## NRBP1 – Nuclear receptor-binding protein, Homo sapiens [Q9UHY1] (entries 1 to 259 of 778)

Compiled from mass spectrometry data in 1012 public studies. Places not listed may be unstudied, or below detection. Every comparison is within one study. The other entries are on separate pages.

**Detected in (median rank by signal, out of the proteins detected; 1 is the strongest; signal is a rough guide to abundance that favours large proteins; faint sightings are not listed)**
* SaOS-2 cells [#700 of 7000 (1 study)]
* myoblasts (Homo sapiens with Zika virus) [#650 of 3300 (1 study)]
* skin organoid epidermis [#1000 of 7100 (1 study)]
* SW1990 cells [#1000 of 7000 (1 study)]
* right atrial appendage [#800 of 3900 (1 study)]
* articular chondrocytes [#1100 of 7200 (1 study)]
* BJ fibroblasts [#670 of 2500 (1 study)]
* iPSC-derived myoblasts [#1000 of 5700 (1 study)]
* glioma stem cells [#1100 of 7000 (3 studies, 1100 to 2100)]
* TIG-3 cells [#1100 of 6700 (1 study)]
* bone marrow stromal stem cells [#840 of 3700 (1 study)]
* dental pulp stem cells [#920 of 4400 (1 study)]
* IMR-90 cells [#1200 of 7500 (1 study)]
* mammary epithelial and breast cancer cell lines [#950 of 4300 (1 study)]
* cultured breast cell line [#1200 of 6900 (1 study)]
* HFFF-TERT fibroblasts (Homo sapiens with human cytomegalovirus) [#1200 of 5800 (1 study)]
* GAMG cells [#1300 of 7000 (2 studies, 1100 to 1400)]
* HMEC-1 cells [#880 of 3300 (1 study)]
* iPSC-derived cortical neurons [#1200 of 5500 (2 studies)]
* placenta barrier model [#1300 of 7000 (1 study)]
* RCC4 cells [#1200 of 6300 (1 study)]
* teratoma [#920 of 3400 (1 study)]
* stem cell-derived cardiomyocyte aggregates [#1000 of 4000 (1 study)]
* monocyte-derived mature dendritic cells (Homo sapiens with Human alphaherpesvirus 1) [#1000 of 3900 (1 study)]
* colon cancer cells [#1300 of 6100 (1 study)]
* organotypic epidermis [#1400 of 6700 (1 study)]
* NCI-H1975 cells [#1200 of 5500 (2 studies, 1100 to 1300)]
* SK-MEL-147 cells [#1500 of 8000 (1 study)]
* NB1 cells [#1500 of 8300 (2 studies, 1200 to 1900)]
* white matter [#1400 of 6900 (1 study)]
* naive T cells [#1300 of 5400 (1 study)]
* OV81.2 cells [#1500 of 7200 (1 study)]
* fibroblasts (Homo sapiens with human cytomegalovirus) [#1400 of 6600 (1 study)]
* pancreatic stellate cells [#1200 of 4200 (1 study)]
* myoblasts [#920 of 2700 (2 studies, 690 to 1200)]
* premotor cortex [#1100 of 3700 (1 study)]
* mature monocyte-derived dendritic cells (Homo sapiens with human herpesvirus 2) [#1100 of 3800 (1 study)]
* cholangiocytes [#1600 of 7500 (1 study)]
* amygdala [#760 of 1700 (1 study)]
* monocyte-derived mature dendritic cells [#1200 of 3900 (1 study)]
* bronchial epithelial cells (Homo sapiens with Severe acute respiratory syndrome coronavirus 2) [#1400 of 5400 (1 study)]
* Panc 10.05 cells [#1400 of 5500 (1 study)]
* lung microvascular endothelial cells [#1300 of 4600 (1 study)]
* N/TERT keratinocytes [#1300 of 4700 (1 study)]
* bronchial epithelial cells (Homo sapiens with Severe acute respiratory syndrome-related coronavirus) [#1400 of 5400 (1 study)]
* endothelial cells [#1300 of 4300 (1 study)]
* BLM cells [#1700 of 7700 (1 study)]
* 1321N1 cells [#2000 of 11000 (1 study)]
* mature monocyte-derived dendritic cells [#1200 of 3800 (1 study)]
* coronary artery smooth muscle cells [#1200 of 3600 (2 studies, 1100 to 1300)]
* bronchial epithelial cells [#1400 of 5500 (1 study)]
* SCaBER cells [#1400 of 5400 (1 study)]
* lentoid bodies [#1800 of 8700 (1 study)]
* neutrophils [#1100 of 3200 (3 studies, 1000 to 1200)]
* mature monocyte-derived dendritic cells (Homo sapiens with human herpesvirus 1) [#1200 of 3800 (1 study)]
* monocyte-derived mature dendritic cells (Homo sapiens with Human alphaherpesvirus 2) [#1200 of 3900 (1 study)]
* NCI-H1650 cells [#1100 of 3300 (1 study)]
* iPSC-derived astrocytes (Homo sapiens with JC polyomavirus) [#1700 of 7600 (1 study)]
* LN-229 cells [#660 of 1100 (1 study)]
* BxPC-3 cells [#1200 of 3400 (2 studies)]
* telencephalic organoids [#1600 of 5900 (1 study)]
* temporal cortex [#1400 of 4800 (2 studies, 1200 to 1600)]
* T-ALL cells [#1800 of 7500 (1 study)]
* A375R cells [#1600 of 5600 (1 study)]
* blood platelets [#1000 of 2600 (4 studies, 1000 to 1400)]
* trophectoderm-like cells [#1900 of 8600 (1 study)]
* bone marrow reticulocytes [#860 of 1700 (1 study)]
* bone marrow mesenchymal progenitor cells [#1200 of 3500 (1 study)]
* MEL202 R625G-DEG cells [#1800 of 7900 (1 study)]
* MDA-MB-415 cells [#1300 of 4000 (1 study)]
* cortical organoids [#1500 of 4900 (4 studies, 880 to 1900)]
* LS1034 cells [#1900 of 7900 (1 study)]
* U2OS cells [#1500 of 5000 (19 studies, middle half 1100 to 1900)]
* MCF-7 cells [#1400 of 4600 (30 studies, middle half 1200 to 2000)]
* dermal fibroblasts [#1600 of 5700 (9 studies, middle half 1300 to 1800)]
* COR-L24 cells [#2000 of 8500 (1 study)]
* HEK293T cells (Homo sapiens with Severe acute respiratory syndrome coronavirus 2) [#1600 of 5200 (1 study)]
* double-positive cells [#1600 of 5800 (1 study)]
* HMy2.C1R cells [#1900 of 7700 (1 study)]
* SKOV3-IP1 cells [#1700 of 6300 (1 study)]
* HPAC cells [#1400 of 4300 (2 studies, 1200 to 1600)]
* KGN cells [#1400 of 4100 (3 studies, 1100 to 2200)]
* iPSC-derived cardiomyocytes [#1700 of 6000 (7 studies, 980 to 2600)]
* coronary artery endothelial cells [#1400 of 3900 (4 studies, 1100 to 2600)]
* microglia [#1900 of 7200 (1 study)]
* SNU-475 cells [#710 of 1000 (1 study)]
* RKO cells [#1700 of 5900 (7 studies, 680 to 4800)]
* hCMEC/D3 cells [#1600 of 5500 (2 studies, 1300 to 2000)]
* prostate cancer organoids [#1900 of 7100 (1 study)]
* pancreatic cancer cells [#1900 of 7000 (2 studies, 1800 to 1900)]
* OECM-1 cells [#1800 of 6700 (1 study)]
* MFM223 and MDA-MB-231 cells [#1900 of 6900 (1 study)]
* internal thoracic artery endothelial cells [#1200 of 3000 (1 study)]
* conventional CD4+ T cells [#1200 of 3000 (1 study)]
* Flp-In 293 cells [#2000 of 7700 (1 study)]
* U-87 MG cells [#1600 of 5200 (4 studies, 1100 to 2700)]
* PC-3 cells [#1800 of 6400 (9 studies, middle half 1300 to 2400)]
* memory T cells [#1700 of 5500 (1 study)]
* meibomian gland carcinoma cells [#1400 of 3800 (1 study)]
* LM2 cells [#2000 of 7400 (1 study)]
* H1299 cells [#2000 of 7300 (3 studies, 1700 to 2200)]
* UPMD2 cells [#1300 of 3200 (1 study)]
* platelets [#1400 of 3500 (5 studies, 1100 to 2000)]
* RERF-LC-KJ cells [#1300 of 3300 (1 study)]
* neurons [#1800 of 5800 (1 study)]
* iPSC-derived neurons [#1900 of 6800 (6 studies, 1300 to 4500)]
* NCI-H838 cells [#1300 of 3100 (1 study)]
* SK-MEL-239 cells [#1600 of 4700 (1 study)]
* thymus [#1300 of 3100 (1 study)]
* BJ-5ta cells [#1900 of 6400 (1 study)]
* mesenchymal stem cells [#1600 of 4800 (4 studies, 1300 to 2000)]
* MIA PaCa-2 cells [#1800 of 5600 (10 studies, middle half 1400 to 2000)]
* RPE1 cells [#1500 of 3800 (4 studies, 1000 to 2000)]
* pluripotent stem cell-derived neurons [#1500 of 4100 (1 study)]
* SQ20B cells [#1300 of 3200 (1 study)]
* T24 cells [#2100 of 7700 (2 studies)]
* mammary xenograft tumor (Homo sapiens with Mus musculus) [#2100 of 8100 (1 study)]
* NB4 cells [#1700 of 4900 (2 studies, 1300 to 2000)]
* luminal progenitor cells [#1800 of 5800 (1 study)]
* A431 cells [#2100 of 7900 (3 studies, 1700 to 2700)]
* reticulocytes [#810 of 1200 (1 study)]
* skin fibroblasts [#1500 of 4100 (9 studies, middle half 1500 to 1900)]
* BT40 cells [#1600 of 4600 (1 study)]
* SU-DIPGXIII cells [#1200 of 2600 (1 study)]
* intestinal organoid monolayers (Homo sapiens with microbial community) [#1900 of 6300 (1 study)]
* blood neutrophils [#1500 of 4000 (7 studies, 1200 to 2400)]
* OMM2.5 cells [#1400 of 3400 (1 study)]
* HUVEC [#1900 of 6300 (6 studies, 1300 to 2800)]
* epidermis [#1000 of 1900 (1 study)]
* NCH82 cells [#1200 of 2600 (1 study)]
* NCI-H1568 cells [#2000 of 7200 (1 study)]
* dermal lymphatic endothelial cells [#1600 of 4600 (1 study)]
* LX-2 cells [#2100 of 7300 (2 studies, 1700 to 2400)]
* low-grade serous ovarian cancer cells [#1400 of 3400 (1 study)]
* urothelial tumor cells [#1500 of 3700 (1 study)]
* synovial fibroblasts [#1900 of 6000 (1 study)]
* CD8+ T cells [#1300 of 2800 (2 studies)]
* NT2 cells [#1900 of 6100 (2 studies, 1200 to 2600)]
* HFF-1 cells (Homo sapiens with Monkeypox virus) [#1300 of 3000 (1 study)]
* 143B cells [#1600 of 4500 (1 study)]
* tonsil [#1700 of 5000 (1 study)]
* Panc-1 cells [#1900 of 6200 (6 studies, 1200 to 3100)]
* CD3+ T cells [#1400 of 3100 (1 study)]
* EBC-1 cells [#2100 of 7100 (1 study)]
* WPMY-1 cells [#1400 of 3100 (1 study)]
* differentiated neural progenitor cells [#1900 of 5900 (1 study)]
* HCCLM3 cells [#1900 of 5800 (1 study)]
* DKFZ-BT40 cells [#1900 of 5600 (1 study)]
* CD34+ hematopoietic stem/progenitor cells [#2100 of 7000 (1 study)]
* bone marrow mesenchymal stem cells [#1900 of 5500 (2 studies, 1200 to 2500)]
* cytotrophoblast progenitor cells [#1400 of 2900 (1 study)]
* EA.hy926 cells [#2200 of 7900 (2 studies, 1900 to 2600)]
* CD8+ T cell clones [#1300 of 2800 (1 study)]
* A673 cells [#1900 of 5900 (2 studies, 1900 to 2000)]
* cardiac organoids [#1800 of 5200 (2 studies, 1400 to 2300)]
* CD4+ CAR-T cells [#1800 of 5100 (1 study)]
* HT-1080 cells [#1800 of 5000 (5 studies, 890 to 2200)]
* induced neurons [#2100 of 6700 (4 studies, 1400 to 3700)]
* HFF-1 cells [#1700 of 4700 (4 studies, 1600 to 2000)]
* heart left ventricle [#2100 of 6800 (2 studies, 1700 to 2500)]
* WM239A cells [#2200 of 7200 (1 study)]
* AMO-1 cells [#1900 of 5300 (1 study)]
* regulatory T cells [#1400 of 3100 (1 study)]
* NCI-H929 cells [#2400 of 8500 (1 study)]
* neural stem cells [#2400 of 8400 (2 studies, 1800 to 3000)]
* heart [#1400 of 2800 (1 study)]
* 92-1 cells [#1400 of 2900 (1 study)]
* HEK293A cells [#1700 of 4400 (1 study)]
* AML blasts [#2000 of 5800 (2 studies, 1400 to 2600)]
* induced pluripotent stem cells [#2300 of 7700 (14 studies, middle half 2100 to 3200)]
* MO3.13 cells [#1300 of 2400 (2 studies, 810 to 1800)]
* liver sinusoidal endothelial cells [#2200 of 6800 (1 study)]
* keratinocytes [#1700 of 4100 (6 studies, 1400 to 2000)]
* iPSC-derived neuronal cells [#2300 of 7600 (1 study)]
* sperm [#1800 of 4500 (6 studies, 1000 to 2800)]
* H9 embryonic stem cells [#1800 of 4600 (1 study)]
* ABC-1 cells [#1500 of 3300 (1 study)]
* HaCaT cells [#2400 of 8400 (3 studies, 2300 to 3500)]
* A549 cells (Homo sapiens with Simian adenovirus Y25 with Severe acute respiratory syndrome coronavirus 2) [#2100 of 6400 (1 study)]
* SCC61 cells [#1500 of 3300 (1 study)]
* BT-474 cells [#2000 of 5800 (4 studies, 1800 to 2300)]
* ERα-CALUX cells [#1800 of 4700 (1 study)]
* SNU-423 cells [#2200 of 6600 (1 study)]
* H226 cells [#1500 of 3100 (1 study)]
* H4 cells [#1900 of 5100 (1 study)]
* WI-38 cells [#1300 of 2500 (1 study)]
* A2780 cells [#2300 of 7600 (2 studies, 2200 to 2500)]
* K562 cells [#2100 of 6000 (22 studies, middle half 1800 to 2400)]
* astrocytes [#1900 of 4800 (2 studies, 1300 to 2400)]
* OVCAR-8 cells [#2100 of 6300 (2 studies, 1800 to 2500)]
* bone marrow leukemic blasts [#1300 of 2200 (1 study)]
* HUVEC-CS cells [#2100 of 5900 (1 study)]
* A-498 cells [#2000 of 5300 (2 studies)]
* iPSC-derived podocytes [#1600 of 3400 (1 study)]
* glioblastoma cells [#2200 of 6400 (5 studies, 1600 to 3400)]
* HFFF-TERT fibroblasts (Homo sapiens with Human betaherpesvirus 5) [#2300 of 7000 (2 studies, 2200 to 2300)]
* carotid artery [#1300 of 2200 (1 study)]
* BeWo b30 cells [#1700 of 4000 (1 study)]
* iPSC-derived endothelial cells [#2200 of 6700 (1 study)]
* cardiac fibroblasts [#1600 of 3200 (2 studies, 1500 to 1600)]
* MCF7-TR cells [#1500 of 3100 (1 study)]
* cardiac endothelial cells [#2500 of 8400 (1 study)]
* MNT-1 cells [#2100 of 5800 (2 studies, 1500 to 2600)]
* PNT1A cells [#2000 of 5300 (1 study)]
* U251 cells [#2000 of 5400 (1 study)]
* BT-549 cells [#1900 of 4800 (3 studies, 1500 to 4000)]
* cerebral cortex [#2000 of 5500 (5 studies, 1300 to 2400)]
* ME-1 cells [#2100 of 5800 (1 study)]
* NCI-H2030 cells [#2100 of 5600 (2 studies, 1500 to 2600)]
* A375 cells [#2200 of 6000 (13 studies, middle half 1700 to 2500)]
* cerebral organoids [#2100 of 5700 (8 studies, middle half 1800 to 2500)]
* H460 cells [#2200 of 6500 (1 study)]
* choroid plexus organoids [#2200 of 6300 (1 study)]
* VCaP cells [#2200 of 6300 (2 studies, 1900 to 2500)]
* CD4+ T cells [#2400 of 7700 (3 studies, 1300 to 5200)]
* HK-2 cells [#1900 of 4600 (2 studies, 1600 to 2200)]
* SNU-C5 cells (Homo sapiens with Escherichia coli) [#2700 of 9100 (1 study)]
* lung tumor [#1900 of 4700 (3 studies, 1700 to 3800)]
* HFFF-TERT fibroblasts [#2300 of 6900 (2 studies, 1800 to 2800)]
* sensorimotor cortex [#1600 of 3200 (1 study)]
* skeletal muscle myotubes [#1700 of 3600 (1 study)]
* QBI-293 cells [#2300 of 7000 (1 study)]
* monocytes (Homo sapiens with Zika virus) [#1500 of 2800 (1 study)]
* iPSC-derived midbrain dopaminergic neurons [#2300 of 6800 (2 studies, 1600 to 3100)]
* MRC-5 cells [#1700 of 3500 (1 study)]
* lymphoma cell lines [#2700 of 9100 (1 study)]
* temporal lobe [#1700 of 3800 (1 study)]
* HFFF-TERT fibroblasts (Homo sapiens with Vaccinia virus) [#2400 of 6900 (2 studies, 1900 to 2800)]
* hTERT-BJ-5ta fibroblasts [#1400 of 2300 (1 study)]
* osteosarcoma cells [#2400 of 7100 (1 study)]
* SeAx cells [#1700 of 3500 (1 study)]
* LNCaP cells [#2300 of 6300 (5 studies, 1900 to 3200)]
* kidney organoids [#1800 of 4200 (1 study)]
* LPS141 cells [#2300 of 6600 (1 study)]
* SK-OV-3 cells [#2000 of 4800 (3 studies, 1600 to 2400)]
* AsPC-1 cells [#2100 of 5300 (2 studies, 1400 to 2800)]
* SNU-C5 cells [#2500 of 8000 (1 study)]
* Kasumi-1 cells [#1900 of 4500 (3 studies, 1900 to 2600)]
* cancer-associated fibroblasts [#2300 of 6700 (2 studies, 2100 to 2600)]
* osteoblasts [#2400 of 7100 (1 study)]
* brain organoids (Homo sapiens with Oropouche virus) [#2100 of 5200 (1 study)]
* endothelial colony forming cells [#2600 of 8300 (1 study)]
* peripheral blood mononuclear cells [#2300 of 6100 (4 studies, 1400 to 3300)]
* lung endothelial cells [#2700 of 8500 (1 study)]
* bone marrow mesenchymal stromal cells [#2000 of 4800 (2 studies, 1500 to 2600)]
* frontal cortex [#1800 of 3700 (3 studies, 1000 to 3700)]
* brainstem organoids [#1600 of 3000 (1 study)]
* middle temporal gyrus [#1700 of 3200 (1 study)]
* A549 cells (Homo sapiens with Influenza B virus) [#2100 of 5300 (1 study)]
* Caco-2 cells [#2000 of 4900 (6 studies, 1000 to 4500)]
* ACH-3P cells [#1500 of 2600 (1 study)]
* cerebellum [#1800 of 3700 (5 studies, 1300 to 2600)]
* A431/CCKBR cells [#1700 of 3500 (1 study)]
* Ewing sarcoma cells [#2500 of 7300 (1 study)]
* left atrium [#2100 of 5300 (1 study)]
* patient-derived glioblastoma cells [#1900 of 4100 (1 study)]
* midbrain organoids [#1900 of 4400 (2 studies, 1100 to 2800)]
* cortical neurons [#1400 of 2200 (1 study)]
* JeKo-1 cells [#2200 of 5500 (1 study)]